Title: Saccharomyces cerevisiae SYM1 (Protein SYM1)

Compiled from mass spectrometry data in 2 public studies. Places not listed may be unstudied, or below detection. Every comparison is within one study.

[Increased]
wild-type Saccharomyces cerevisiae cells grown in SCD medium | tunicamycin (4 h) vs untreated | quantified only in WT tunicamycin 4 h (n=4)
wild-type Saccharomyces cerevisiae cells grown in SCD medium | tunicamycin (4 h) vs untreated, in rpn4 deletion cells | quantified only in rpn4 tunicamycin 4 h (n=4)

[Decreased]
whole cells of Saccharomyces cerevisiae strain BY4741 | oleate vs glucose as carbon source | 1.7-fold (n=4)